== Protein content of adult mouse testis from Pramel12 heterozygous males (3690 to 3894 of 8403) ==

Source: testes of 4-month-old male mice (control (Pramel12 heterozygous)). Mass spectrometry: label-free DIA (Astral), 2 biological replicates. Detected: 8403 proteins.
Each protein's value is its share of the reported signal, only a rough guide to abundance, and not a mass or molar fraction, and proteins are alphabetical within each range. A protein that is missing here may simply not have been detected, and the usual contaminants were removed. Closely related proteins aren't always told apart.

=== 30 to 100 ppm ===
Abhd5 (1-acylglycerol-3-phosphate O-acyltransferase ABHD5); Acbd5 (Acyl-CoA-binding domain-containing protein 5); Acot8 (Acyl-coenzyme A thioesterase 8); Acy1 (Aminoacylase-1); Adam24 (Disintegrin and metalloproteinase domain-containing protein 24); Aida (Axin interactor, dorsalization-associated protein); Aif1 (Allograft inflammatory factor 1); Akap8l (A-kinase anchor protein 8-like); Akt2 (RAC-beta serine/threonine-protein kinase); Amn1 (Protein AMN1 homolog); Anapc2 (Anaphase-promoting complex subunit 2); Ank2 (Ankyrin-2); Armc1 (Armadillo repeat-containing protein 1); Armc10 (Armadillo repeat-containing protein 10); Armh3 (Armadillo-like helical domain-containing protein 3); Atp6ap1 (V-type proton ATPase subunit S1); Axdnd1 (Axonemal dynein light chain domain-containing protein 1); Birc6 (Dual E2 ubiquitin-conjugating enzyme/E3 ubiquitin-protein ligase BIRC6); Bltp3b (Bridge-like lipid transfer protein family member 3B); Braf (Serine/threonine-protein kinase B-raf); Bud31 (Protein BUD31 homolog); C2cd5 (C2 domain-containing protein 5); C4b (Complement C4-B); CA198_MOUSE (Uncharacterized protein C1orf198 homolog); Camk2d (Calcium/calmodulin-dependent protein kinase type II subunit delta); CC062_MOUSE (Uncharacterized protein C3orf62 homolog); Ccdc134 (Coiled-coil domain-containing protein 134); Ccdc181 (Coiled-coil domain-containing protein 181); Cdk19 (Cyclin-dependent kinase 19).
Cfap61 (Cilia- and flagella-associated protein 61); Cfd (Complement factor D); Cimip6 (Ciliary microtubule inner protein 6); Clasp2 (CLIP-associating protein 2); Clip1 (CAP-Gly domain-containing linker protein 1); Cnnm4 (Metal transporter CNNM4); Cnot7 (CCR4-NOT transcription complex subunit 7); Col4a1 (Collagen alpha-1(IV) chain); Col6a6 (Collagen alpha-6(VI) chain); CR032_MOUSE (UPF0729 protein C18orf32 homolog); Crnkl1 (Crooked neck-like protein 1); Cryzl2 (Quinone oxidoreductase-like protein 2); Ctnna1 (Catenin alpha-1); Ctr9 (RNA polymerase-associated protein CTR9 homolog); Dhodh (Dihydroorotate dehydrogenase (quinone), mitochondrial); Dhx40 (Probable ATP-dependent RNA helicase DHX40); Dlg1 (Disks large homolog 1); Dpy19l1 (Protein C-mannosyl-transferase DPY19L1); Dst (Dystonin); Echdc1 (Ethylmalonyl-CoA decarboxylase); Efnb1 (Ephrin-B1); Emc2 (ER membrane protein complex subunit 2); Eml2 (Echinoderm microtubule-associated protein-like 2); Ephx2 (Bifunctional epoxide hydrolase 2); Epn1 (Epsin-1); Erap1 (Endoplasmic reticulum aminopeptidase 1); Esyt1 (Extended synaptotagmin-1); F11r (Junctional adhesion molecule A); Fah (Fumarylacetoacetase).
Fam50a (Protein FAM50A); Fam91a1 (Protein FAM91A1); Fcgr2 (Low affinity immunoglobulin gamma Fc region receptor II); Fgfr1op2 (FGFR1 oncogene partner 2 homolog); Flot1 (Flotillin-1); Fsd1l (FSD1-like protein); Fyttd1 (UAP56-interacting factor); Gabarap (Gamma-aminobutyric acid receptor-associated protein); Gar1 (H/ACA ribonucleoprotein complex subunit 1); Garnl3 (GTPase-activating Rap/Ran-GAP domain-like protein 3); Gmnn (Geminin); Gmppa (Mannose-1-phosphate guanylyltransferase regulatory subunit alpha); Gosr1 (Golgi SNAP receptor complex member 1); Gosr2 (Golgi SNAP receptor complex member 2); Gtf2f1 (General transcription factor IIF subunit 1); Gtf2h1 (General transcription factor IIH subunit 1); Gtf2h2 (General transcription factor IIH subunit 2); H6pd (GDH/6PGL endoplasmic bifunctional protein); Hacl1 (2-hydroxyacyl-CoA lyase 1); Haus4 (HAUS augmin-like complex subunit 4); Hccs (Holocytochrome c-type synthase); Hdac2 (Histone deacetylase 2); Hddc2 (5'-deoxynucleotidase HDDC2); Hint3 (Adenosine 5'-monophosphoramidase HINT3); Hip1r (Huntingtin-interacting protein 1-related protein); Hpf1 (Histone PARylation factor 1); Ifitm3 (Interferon-induced transmembrane protein 3); Iftap (Intraflagellar transport-associated protein); Igf2r (Cation-independent mannose-6-phosphate receptor).
Immp1l (Mitochondrial inner membrane protease subunit 1); Inpp1 (Inositol polyphosphate 1-phosphatase); Inpp5b (Type II inositol 1,4,5-trisphosphate 5-phosphatase); Ints10 (Integrator complex subunit 10); Iqcf5 (IQ domain-containing protein F5); Iqgap2 (Ras GTPase-activating-like protein IQGAP2); Itsn1 (Intersectin-1); Lama1 (Laminin subunit alpha-1); Lamtor5 (Ragulator complex protein LAMTOR5); Lclat1 (Lysocardiolipin acyltransferase 1); Ldhd (Probable D-lactate dehydrogenase, mitochondrial); Letmd1 (LETM1 domain-containing protein 1); Lman2l (VIP36-like protein); Lrba (Lipopolysaccharide-responsive and beige-like anchor protein); Lrch4 (Leucine-rich repeat and calponin homology domain-containing protein 4); Lrrc69 (Leucine-rich repeat-containing protein 69); Luc7l (Putative RNA-binding protein Luc7-like 1); Mcam (Cell surface glycoprotein MUC18); Mdp1 (Magnesium-dependent phosphatase 1); Mfn1 (Mitofusin-1); Mms19 (MMS19 nucleotide excision repair protein homolog); Mrpl22 (Large ribosomal subunit protein uL22m); Mrpl37 (Large ribosomal subunit protein mL37); Mrpl9 (Large ribosomal subunit protein bL9m); Mtatp6 (ATP synthase F(0) complex subunit a); Mvd (Diphosphomevalonate decarboxylase); Mvp (Major vault protein); Nadk2 (NAD kinase 2, mitochondrial); Nrp2 (Neuropilin-2).
Nsmce2 (E3 SUMO-protein ligase NSE2); Nt5c3a (Cytosolic 5'-nucleotidase 3A); Ntmt1 (N-terminal Xaa-Pro-Lys N-methyltransferase 1); Paf1 (RNA polymerase II-associated factor 1 homolog); Pafah2 (Platelet-activating factor acetylhydrolase 2, cytoplasmic); Pank4 (4'-phosphopantetheine phosphatase); Pde8a (High affinity cAMP-specific and IBMX-insensitive 3',5'-cyclic phosphodiesterase 8A); Pds5b (Sister chromatid cohesion protein PDS5 homolog B); Peg10 (Retrotransposon-derived protein PEG10); Pex11a (Peroxisomal membrane protein 11A); Pias4 (E3 SUMO-protein ligase PIAS4); Pisd (Phosphatidylserine decarboxylase proenzyme, mitochondrial); Pold3 (DNA polymerase delta subunit 3); Polr2h (DNA-directed RNA polymerases I, II, and III subunit RPABC3); Pomt2 (Protein O-mannosyl-transferase 2); Ppif (Peptidyl-prolyl cis-trans isomerase F, mitochondrial); Ppil4 (Peptidyl-prolyl cis-trans isomerase-like 4); Ppp1r14a (Protein phosphatase 1 regulatory subunit 14A); Ppp1r14b (Protein phosphatase 1 regulatory subunit 14B); Ppp1r21 (Protein phosphatase 1 regulatory subunit 21); Ppp4r3a (Serine/threonine-protein phosphatase 4 regulatory subunit 3A); Prss42 (Serine protease 42); Ptges2 (Prostaglandin E synthase 2); Ptk2b (Protein-tyrosine kinase 2-beta); Qsox1 (Sulfhydryl oxidase 1); Rab3b (Ras-related protein Rab-3B); Rab4a (Ras-related protein Rab-4A); Reep2 (Receptor expression-enhancing protein 2); Rfc4 (Replication factor C subunit 4).
Rmdn1 (Regulator of microtubule dynamics protein 1); Rmnd1 (Required for meiotic nuclear division protein 1 homolog); Rnaset2a (Ribonuclease T2-A); Rnf14 (E3 ubiquitin-protein ligase RNF14); Rogdi (Protein rogdi homolog); Rpe (Ribulose-phosphate 3-epimerase); Rprd1a (Regulation of nuclear pre-mRNA domain-containing protein 1A); Rprd1b (Regulation of nuclear pre-mRNA domain-containing protein 1B); Rraga (Ras-related GTP-binding protein A); Sat2 (Thialysine N-epsilon-acetyltransferase); Scara5 (Scavenger receptor class A member 5); Selenoo (Protein adenylyltransferase SelO, mitochondrial); Septin4 (Septin-4); Serping1 (Plasma protease C1 inhibitor); Setd3 (Actin-histidine N-methyltransferase); Slc39a6 (Zinc transporter ZIP6); Slc41a3 (Solute carrier family 41 member 3); Smg1 (Serine/threonine-protein kinase SMG1); Smg6 (Telomerase-binding protein EST1A); Smurf2 (E3 ubiquitin-protein ligase SMURF2); Sod3 (Extracellular superoxide dismutase [Cu-Zn]); Spaca5 (Sperm acrosome-associated protein 5); Sppl2b (Signal peptide peptidase-like 2B); Spryd7 (SPRY domain-containing protein 7); Sqstm1 (Sequestosome-1); Sra1 (Steroid receptor RNA activator 1); Stat3 (Signal transducer and activator of transcription 3); Stx2 (Syntaxin-2); Suco (SUN domain-containing ossification factor).
Sycp1 (Synaptonemal complex protein 1); Syne3 (Nesprin-3); Synj1 (Synaptojanin-1); Synrg (Synergin gamma); Tacc3 (Transforming acidic coiled-coil-containing protein 3); Tbc1d8 (TBC1 domain family member 8); Tdrd5 (Tudor domain-containing protein 5); Tex55 (Testis-specific expressed protein 55); Thoc2 (THO complex subunit 2); Timm8b (Mitochondrial import inner membrane translocase subunit Tim8 B); Tmem38b (Trimeric intracellular cation channel type B); Tmem53 (Transmembrane protein 53); Tmem9b (Transmembrane protein 9B); Tmod3 (Tropomodulin-3); Trank1 (TPR and ankyrin repeat-containing protein 1); Trappc2 (Trafficking protein particle complex subunit 2); Tssk6 (Testis-specific serine/threonine-protein kinase 6); Ttc1 (Tetratricopeptide repeat protein 1); Ttc5 (Tetratricopeptide repeat protein 5); Usp25 (Ubiquitin carboxyl-terminal hydrolase 25); Usp48 (Ubiquitin carboxyl-terminal hydrolase 48); Vma12 (Vacuolar ATPase assembly protein VMA12); Vps51 (Vacuolar protein sorting-associated protein 51 homolog); Vps53 (Vacuolar protein sorting-associated protein 53 homolog); Vrk3 (Serine/threonine-protein kinase VRK3); Vti1b (Vesicle transport through interaction with t-SNAREs homolog 1B); Wdr7 (WD repeat-containing protein 7); Xlr (X-linked lymphocyte-regulated protein PM1); Yap1 (Transcriptional coactivator YAP1).
YJ005_MOUSE (Uncharacterized protein FLJ45252 homolog); Yod1 (Ubiquitin thioesterase OTU1).